**Plasmodium falciparum PF3D7_0110700 Chromatin assembly factor 1 protein WD40 domain, putative**

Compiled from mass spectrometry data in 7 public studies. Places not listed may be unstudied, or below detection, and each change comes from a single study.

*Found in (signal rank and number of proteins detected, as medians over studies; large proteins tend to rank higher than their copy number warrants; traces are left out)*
• stage V gametocytes; rank 44 of 2300 (1 study)
• asexual blood stage (Plasmodium falciparum with Homo sapiens); rank 450 of 5900 (1 study)
• cultured cells; rank 430 of 3800 (2 studies, 180 to 680)
• cultured cells (Plasmodium falciparum with Homo sapiens); rank 1300 of 2500 (1 study)
• gametocytes; rank 1800 of 4300 (1 study)

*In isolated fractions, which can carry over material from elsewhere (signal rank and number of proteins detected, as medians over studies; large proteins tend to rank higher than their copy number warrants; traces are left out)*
• gametocytes, 45-60% sucrose fraction; rank 370 of 1700 (1 study)
• gametocytes, 25-35% sucrose fraction; rank 400 of 1600 (1 study)
• gametocytes, 35-45% sucrose fraction; rank 420 of 1700 (1 study)

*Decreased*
• Plasmodium falciparum parasites in cultured human red blood cells, whole cell lysate; GID1 knockout vs wild type: 2.3-fold (n=5)
• Plasmodium falciparum parasites in cultured human red blood cells, whole cell lysate; GID2 knockout vs wild type: 3.2-fold (n=5)
• Plasmodium falciparum IGP2 gametocytes in cultured human red blood cells; DPL deletion vs wild type, day 6: 2.3-fold (n=4)
• Plasmodium falciparum IGP2 gametocytes in cultured human red blood cells; DPL deletion vs wild type, day 9: 2.5-fold (n=4)
• Plasmodium falciparum IGP2 gametocytes in cultured human red blood cells; DPL deletion vs wild type, day 12: 6-fold (n=4)

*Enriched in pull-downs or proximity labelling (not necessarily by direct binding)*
• anti-FLAG pull-downs from stage V gametocytes of Plasmodium falciparum NF54/iGP2; Pfs230-FLAG pull-down vs wild-type (untagged) pull-down: 2.7-fold (n=3)